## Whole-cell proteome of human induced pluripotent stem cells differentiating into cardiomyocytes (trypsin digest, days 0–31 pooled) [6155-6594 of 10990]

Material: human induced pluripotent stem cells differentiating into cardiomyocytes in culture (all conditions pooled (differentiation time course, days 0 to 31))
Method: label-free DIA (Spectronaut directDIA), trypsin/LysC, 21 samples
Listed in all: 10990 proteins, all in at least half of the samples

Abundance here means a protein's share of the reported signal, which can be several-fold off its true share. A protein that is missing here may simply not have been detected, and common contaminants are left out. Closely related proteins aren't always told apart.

Rank	Gene	Accession	Share (ppm)
6155	UGT3A2	Q3SY77	11
6156	CDH11	P55287	11
6157	SEMA4B	Q9NPR2	11
6158	HOOK2	Q96ED9	11
6159	CDK4	P11802	11
6160	COL14A1	Q05707	11
6161	DAPK1	P53355	11
6162	ITGA2	P17301	11
6163	MINK1	Q8N4C8	11
6164	MEF2D	Q14814	11
6165	PPP1R16A	Q96I34	11
6166	COMMD2	Q86X83	11
6167	RBSN	Q9H1K0	11
6168	FER	P16591	11
6169	ANKRD26	E7ESJ3	11
6170	PCDHB5	Q9Y5E4	11
6171	WDR81	Q562E7	11
6172	NOVA2	Q9UNW9	11
6173	MMS22L	Q6ZRQ5	11
6174	TDG	Q13569	11
6175	XIAP	P98170	11
6176	CAMK2A	Q9UQM7	11
6177	CAMLG	P49069	11
6178	FZD6	O60353	11
6179	ZNF280D	Q6N043	11
6180	CERCAM	Q5T4B2	11
6181	RIPK4	P57078	11
6182	SFN	P31947	11
6183	RANGRF	Q9HD47	11
6184	TRIM13	O60858	11
6185	BIN3	Q9NQY0	11
6186	RNF13	O43567	11
6187	SGTB	Q96EQ0	11
6188	ITPRIP	Q8IWB1	11
6189	PHF1	O43189	11
6190	SENP6	Q9GZR1	11
6191	MMP24OS	A0A0U1RRL7	11
6192	C1GALT1C1	Q96EU7	11
6193	GPCPD1	Q9NPB8	11
6194	CCDC77	Q9BR77	11
6195	NAB2	Q15742	11
6196	PCBD2	Q9H0N5	11
6197	OXSM	Q9NWU1	10
6198	TIGAR	Q9NQ88	10
6199	BCL10	O95999	10
6200	CXXC4	J9JIF5	10
6201	YIPF1	Q9Y548	10
6202	PPP2R2D	Q66LE6	10
6203	STARD7	Q9NQZ5	10
6204	TPRG1L	Q5T0D9	10
6205	SELENOM	Q8WWX9	10
6206	C1orf174	Q8IYL3	10
6207	TMEM164	Q5U3C3	10
6208	LRP2	P98164	10
6209	RAPH1	C9K0J5	10
6210	CHPF2	Q9P2E5	10
6211	SENP2	Q9HC62	10
6212	BORCS7	Q96B45	10
6213	ZNF358	Q9NW07	10
6214	DNAJB5	O75953	10
6215	COLGALT2	Q8IYK4	10
6216	UCKL1	Q9NWZ5	10
6217	FKBP7	Q9Y680	10
6218	RTEL1	Q9NZ71	10
6219	MYL2	P10916	10
6220	HMGXB4	Q9UGU5	10
6221	DZIP3	Q86Y13	10
6222	JAK1	P23458	10
6223	FERMT1	Q9BQL6	10
6224	PXMP2	Q9NR77	10
6225	NDRG4	Q9ULP0	10
6226	ZZZ3	Q8IYH5	10
6227	ENST00000230495_4	ENST00000230495_4_4:139698146-139698554:	10
6228	NGRN	Q9NPE2	10
6229	CCDC112	Q8NEF3	10
6230	KLF12	Q9Y4X4	10
6231	HAUS8	Q9BT25	10
6232	ZNF98	A6NK75	10
6233	APOL2	Q9BQE5	10
6234	SIPA1L1	O43166	10
6235	RFX5	P48382	10
6236	ITPR2	Q14571	10
6237	SOX15	O60248	10
6238	FBXW11	Q9UKB1	10
6239	TCEA2	Q15560	10
6240	UBR3	Q6ZT12	10
6241	EPHB1	P54762	10
6242	FHIT	P49789	10
6243	SYNGR3	O43761	10
6244	PHYKPL	Q8IUZ5	10
6245	FHOD1	Q9Y613	10
6246	FILIP1L	Q4L180	10
6247	ENPEP	Q07075	10
6248	ADAMTS3	O15072	10
6249	ALS2	Q96Q42	10
6250	PDCD7	Q8N8D1	10
6251	MSL3	Q8N5Y2	10
6252	SFI1	A8K8P3	10
6253	RNF113A	O15541	10
6254	UNC45B	Q8IWX7	10
6255	RPL26L1	Q9UNX3	10
6256	GBP2	P32456	10
6257	RWDD1	Q9H446	10
6258	ABL2	P42684	10
6259	PPTC7	Q8NI37	10
6260	TBC1D24	Q9ULP9	10
6261	RIOK1	Q9BRS2	10
6262	SEMA4D	Q92854	10
6263	PDCD2	Q16342	10
6264	JMJD7	P0C870	10
6265	RHOF	Q9HBH0	10
6266	DNM1	Q05193	10
6267	VTI1A	Q96AJ9	10
6268	ALAS1	P13196	10
6269	FAM76A	Q8TAV0	10
6270	SLC25A46	Q96AG3	10
6271	PCYT1B	Q9Y5K3	10
6272	GPN3	Q9UHW5	10
6273	TLE1	Q04724	10
6274	BRAF	A0A2R8Y8E0	10
6275	CACHD1	Q5VU97	10
6276	CEP97	Q8IW35	10
6277	DDR1	Q08345	10
6278	ZHX3	Q9H4I2	10
6279	L1CAM	P32004	10
6280	HASPIN	Q8TF76	10
6281	MMP25	Q9NPA2	10
6282	ZNRF2	Q8NHG8	10
6283	PGGHG	Q32M88	10
6284	SLC6A8	P48029	10
6285	FAM171A2	A8MVW0	10
6286	HEMK2	Q9Y5N5	10
6287	KDR	P35968	10
6288	THADA	Q6YHU6	10
6289	TFCP2L1	Q9NZI6	10
6290	NLGN2	Q8NFZ4	10
6291	C16orf87	Q6PH81	10
6292	CHMP7	Q8WUX9	10
6293	ZDHHC4	Q9NPG8	10
6294	TM7SF3	Q9NS93	10
6295	SMIM8	Q96KF7	10
6296	NSUN6	Q8TEA1	10
6297	TFDP1	Q14186	10
6298	NDUFAF6	Q330K2	10
6299	ABHD4	Q8TB40	10
6300	POLD4	Q9HCU8	10
6301	MPV17L2	Q567V2	10
6302	SLC25A19	Q9HC21	10
6303	PIGA	P37287	10
6304	WDR41	Q9HAD4	10
6305	DAB1	O75553	10
6306	GSTM2	E9PLF1	9.9
6307	ID1	P41134	9.9
6308	WDR45B	Q5MNZ6	9.9
6309	MBTD1	Q05BQ5	9.9
6310	CUEDC2	Q9H467	9.9
6311	MAPK7	Q13164	9.9
6312	PLCD3	Q8N3E9	9.9
6313	ANKRD11	Q6UB99	9.9
6314	TTC9C	Q8N5M4	9.9
6315	COPRS	Q9NQ92	9.9
6316	SELENOK	Q9Y6D0	9.9
6317	GNA12	Q03113	9.9
6318	LEF1	Q9UJU2	9.9
6319	MIB1	Q86YT6	9.9
6320	PDSS1	Q5T2R2	9.9
6321	E2F4	Q16254	9.9
6322	PCOLCE2	Q9UKZ9	9.9
6323	DTNBP1	Q96EV8	9.9
6324	FAHD2B	A0ABB0MVM4	9.9
6325	LMF1	Q96S06	9.9
6326	NKIRAS2	Q9NYR9	9.9
6327	BLM	P54132	9.9
6328	STXBP4	Q6ZWJ1	9.9
6329	RBM23	Q86U06	9.9
6330	POGK	Q9P215	9.9
6331	MTMR1	Q13613	9.9
6332	CCDC88A	Q3V6T2	9.9
6333	SMTNL2	Q2TAL5	9.8
6334	PHYHD1	Q5SRE7	9.8
6335	PCGF3	Q3KNV8	9.8
6336	CMTM4	Q8IZR5	9.8
6337	RAB30	Q15771	9.8
6338	ZNHIT3	Q15649	9.8
6339	MT-ND4	P03905	9.8
6340	NOTCH1	P46531	9.8
6341	COL5A2	P05997	9.8
6342	TRIM5	Q9C035	9.8
6343	MOCS3	O95396	9.8
6344	GALNT18	Q6P9A2	9.8
6345	HAUS7	Q99871	9.8
6346	BLOC1S3	Q6QNY0	9.8
6347	FAM89A	Q96GI7	9.8
6348	ARHGAP5	Q13017	9.8
6349	SHARPIN	Q9H0F6	9.8
6350	RSPRY1	Q96DX4	9.7
6351	ABCD4	O14678	9.7
6352	TRMU	O75648	9.7
6353	SLC41A3	Q96GZ6	9.7
6354	ATP13A3	A0A2R8Y635	9.7
6355	UGCG	Q16739	9.7
6356	ISL1	P61371	9.7
6357	KDM6A	A0A087X0R0	9.7
6358	EFNB2	P52799	9.7
6359	TMEM132A	Q24JP5	9.7
6360	SSC4D	Q8WTU2	9.7
6361	CCDC174	Q6PII3	9.7
6362	MEGF8	Q7Z7M0	9.7
6363	GLCCI1	Q86VQ1	9.7
6364	N4BP3	O15049	9.7
6365	RSAD1	Q9HA92	9.7
6366	ALG3	Q92685	9.7
6367	TBC1D7	Q9P0N9	9.7
6368	AXL	P30530	9.7
6369	DERL2	Q9GZP9	9.7
6370	NPRL3	Q12980	9.7
6371	DDX59	Q5T1V6	9.7
6372	TACC1	O75410	9.7
6373	SP2	Q02086	9.7
6374	PRKCD	Q05655	9.7
6375	CPPED1	Q9BRF8	9.7
6376	MAN2B2	Q9Y2E5	9.7
6377	RMND5A	Q9H871	9.7
6378	ARHGAP11A	Q6P4F7	9.7
6379	RABGEF1	Q9UJ41	9.7
6380	PDE4DIP	A0A8Q3SI83	9.7
6381	EHD3	Q9NZN3	9.7
6382	WDR4	P57081	9.6
6383	BAIAP2L1	Q9UHR4	9.6
6384	AKR1C1	Q04828	9.6
6385	TTC33	Q6PID6	9.6
6386	LENG1	Q96BZ8	9.6
6387	GPD1L	Q8N335	9.6
6388	GAN	Q9H2C0	9.6
6389	DTWD2	Q8NBA8	9.6
6390	SRCIN1	Q9C0H9	9.6
6391	C1RL	Q9NZP8	9.6
6392	TMEM94	A0A994J4Z6	9.6
6393	MSTRG.13588.1_17	MSTRG.13588.1_17_17:4006892-4142895:-	9.6
6394	TUSC2	O75896	9.6
6395	LRIG2	O94898	9.6
6396	FAM107B	Q9H098	9.6
6397	TRIM54	Q9BYV2	9.6
6398	AP5Z1	O43299	9.6
6399	ANGEL2	Q5VTE6	9.6
6400	TAX1BP1	Q86VP1	9.6
6401	CEP250	Q9BV73	9.6
6402	PLPP2	O43688	9.6
6403	CDK18	Q07002	9.6
6404	RICTOR	Q6R327	9.6
6405	RHBDD3	Q9Y3P4	9.6
6406	GAB1	Q13480	9.6
6407	RAB27A	P51159	9.6
6408	PAQR8	Q8TEZ7	9.5
6409	SERPINB1	P30740	9.5
6410	PKIG	Q9Y2B9	9.5
6411	SLC2A4	P14672	9.5
6412	C6orf132	Q5T0Z8	9.5
6413	WDR24	A0A499FJD3	9.5
6414	PGAP6	Q9HCN3	9.5
6415	REEP3	Q6NUK4	9.5
6416	MAP4K5	Q9Y4K4	9.5
6417	INPP5A	Q14642	9.5
6418	VIL1	P09327	9.5
6419	SNX14	Q9Y5W7	9.5
6420	TOM1L1	O75674	9.5
6421	PCMTD2	Q9NV79	9.5
6422	SARAF	Q96BY9	9.5
6423	DIP2C	Q9Y2E4	9.5
6424	MON1B	Q7L1V2	9.5
6425	ATG101	Q9BSB4	9.5
6426	WDR13	Q9H1Z4	9.5
6427	JMJD8	Q96S16	9.5
6428	PTTG1IP	P53801	9.4
6429	TRIM65	Q6PJ69	9.4
6430	ETNK1	Q9HBU6	9.4
6431	ZFYVE9	O95405	9.4
6432	PRKCZ	Q05513	9.4
6433	HAUS2	Q9NVX0	9.4
6434	BBLN	Q9BUW7	9.4
6435	ENST00000637660_1	ENST00000637660_1_1:236483164-236484328:	9.4
6436	PKMYT1	Q99640	9.4
6437	PTPN14	Q15678	9.4
6438	ATP7B	P35670	9.4
6439	TMEM231	Q9H6L2	9.4
6440	ARL5A	Q9Y689	9.3
6441	MTFR1	Q15390	9.3
6442	CTIF	O43310	9.3
6443	ERICH1	Q86X53	9.3
6444	KAT6B	Q8WYB5	9.3
6445	MCC	P23508	9.3
6446	ZNF792	Q3KQV3	9.3
6447	GNPTAB	Q3T906	9.3
6448	TUT7	Q5VYS8	9.3
6449	AP4M1	C9JWL4	9.3
6450	C1orf43	Q9BWL3	9.3
6451	ZC3H6	P61129	9.3
6452	KCTD1	A0A2U3U043	9.3
6453	ZNF273	Q14593	9.3
6454	RDH10	Q8IZV5	9.3
6455	SOWAHC	Q53LP3	9.3
6456	PAN3	Q58A45	9.2
6457	MUS81	Q96NY9	9.2
6458	SEMA6B	Q9H3T3	9.2
6459	NOPCHAP1	Q8N5I9	9.2
6460	RNF149	Q8NC42	9.2
6461	KMT2C	Q8NEZ4	9.2
6462	MROH1	Q8NDA8	9.2
6463	RALGAPA1	A0A7P0TAR5	9.2
6464	HDAC6	Q9UBN7	9.2
6465	COL23A1	Q86Y22	9.2
6466	SLC4A4	Q9Y6R1	9.2
6467	ZNF445	P59923	9.2
6468	FLRT3	Q9NZU0	9.2
6469	MSTRG.2614.1_1	MSTRG.2614.1_1_1:178094492-178473236:+	9.2
6470	RMI2	Q96E14	9.2
6471	RMI1	Q9H9A7	9.2
6472	HSPA6	P17066	9.2
6473	ZWILCH	Q9H900	9.2
6474	NXT1	Q9UKK6	9.2
6475	INPP5K	Q9BT40	9.2
6476	FIZ1	Q96SL8	9.2
6477	DFFB	O76075	9.2
6478	RUNX1T1	Q06455	9.2
6479	CAMKV	Q8NCB2	9.2
6480	SKA1	Q96BD8	9.2
6481	ITGA9	Q13797	9.2
6482	PIPOX	Q9P0Z9	9.2
6483	PLCL1	Q15111	9.1
6484	TSR2	Q969E8	9.1
6485	DVL3	Q92997	9.1
6486	DDHD2	O94830	9.1
6487	KLF16	Q9BXK1	9.1
6488	H2AX	P16104	9.1
6489	ZBTB2	Q8N680	9.1
6490	PARP2	Q9UGN5	9.1
6491	NHSL1	H0YDF6	9.1
6492	LCK	P06239	9.1
6493	SMG6	Q86US8	9.1
6494	DTD2	Q96FN9	9.1
6495	CRYL1	Q9Y2S2	9.1
6496	RAPGEF6	Q8TEU7	9.1
6497	HCN4	Q9Y3Q4	9.1
6498	BMP2K	Q9NSY1	9.1
6499	PIK3CB	P42338	9.1
6500	DOT1L	Q8TEK3	9.1
6501	IGDCC4	Q8TDY8	9.1
6502	PCBP4	P57723	9.1
6503	DNAJC25	Q9H1X3	9.1
6504	SYT6	Q5T7P8	9.1
6505	MRPL52	Q86TS9	9.1
6506	LSAMP	Q13449	9.1
6507	MAN1A1	P33908	9
6508	PNMA8A	Q86V59	9
6509	LZTS1	Q9Y250	9
6510	RPIA	P49247	9
6511	CCDC167	Q9P0B6	9
6512	SHROOM3	Q8TF72	9
6513	ZNF664	Q8N3J9	9
6514	PIK3C2B	O00750	9
6515	FAM32A	Q9Y421	9
6516	DNAJC6	O75061	9
6517	PJA1	Q8NG27	9
6518	PLEKHO1	Q53GL0	9
6519	PACS2	Q86VP3	9
6520	INTS15	Q96N11	9
6521	MPP1	Q00013	9
6522	LRRN4	Q8WUT4	9
6523	PLCB1	Q9NQ66	9
6524	NDE1	Q9NXR1	9
6525	PLEKHO2	Q8TD55	9
6526	LMTK2	Q8IWU2	9
6527	SLC7A6OS	Q96CW6	9
6528	MSTRG.2253.30_1	MSTRG.2253.30_1_1:155659659-155853780:-	9
6529	SCARF2	Q96GP6	9
6530	FSAF1	Q8NDD1	9
6531	HDAC5	Q9UQL6	9
6532	FBXO3	Q9UK99	9
6533	FAM168A	Q92567	9
6534	DNAJB2	P25686	9
6535	CEP112	Q8N8E3	9
6536	ABCB10	Q9NRK6	9
6537	XPO6	Q96QU8	9
6538	DMTF1	Q9Y222	8.9
6539	PIK3R1	P27986	8.9
6540	ZFYVE16	Q7Z3T8	8.9
6541	ENST00000453495_14	ENST00000453495_14_14:104868450-10489495	8.9
6542	RIT1	Q92963	8.9
6543	ADGRL1	O94910	8.9
6544	FGD6	Q6ZV73	8.9
6545	MMAA	Q8IVH4	8.9
6546	TXNDC11	Q6PKC3	8.9
6547	SURF2	Q15527	8.9
6548	POMT1	Q9Y6A1	8.9
6549	TAF1C	Q15572	8.9
6550	GTF3C6	Q969F1	8.9
6551	FBXO21	O94952	8.9
6552	TRAPPC2L	Q9UL33	8.9
6553	KTI12	Q96EK9	8.9
6554	TMEM200A	Q86VY9	8.9
6555	NFKB2	Q00653	8.9
6556	SIPA1	Q96FS4	8.9
6557	ASCC1	Q8N9N2	8.9
6558	SGPP1	Q9BX95	8.9
6559	RGS10	O43665	8.9
6560	NYNRIN	Q9P2P1	8.9
6561	ZC3H8	Q8N5P1	8.9
6562	JADE3	Q92613	8.9
6563	CEND1	Q8N111	8.9
6564	RPL37	P61927	8.9
6565	EDRF1	Q3B7T1	8.9
6566	CAVIN1	Q6NZI2	8.9
6567	LIMK1	P53667	8.8
6568	PCSK5	Q92824	8.8
6569	ENTPD6	O75354	8.8
6570	ZNF581	Q9P0T4	8.8
6571	IL17RA	Q96F46	8.8
6572	INPP5F	Q9Y2H2	8.8
6573	ZNF740	Q8NDX6	8.8
6574	TESC	Q96BS2	8.8
6575	GOLGA1	Q92805	8.8
6576	BMP1	P13497	8.8
6577	MET	P08581	8.8
6578	MTRF1	O75570	8.8
6579	ERVK3-1	B3KNS4	8.8
6580	USP43	Q70EL4	8.8
6581	OTULINL	Q9NUU6	8.8
6582	NTAN1	Q96AB6	8.8
6583	PGM5	Q15124	8.8
6584	ACTR6	Q9GZN1	8.8
6585	MYLK3	Q32MK0	8.8
6586	PIKFYVE	Q9Y2I7	8.8
6587	RASA2	Q15283	8.8
6588	SLC7A8	Q9UHI5	8.8
6589	CD99L2	Q8TCZ2	8.8
6590	MBTPS2	O43462	8.8
6591	WDFY3	Q8IZQ1	8.8
6592	CKS1B	P61024	8.8
6593	TYRO3	Q06418	8.8
6594	ADCK1	Q86TW2	8.8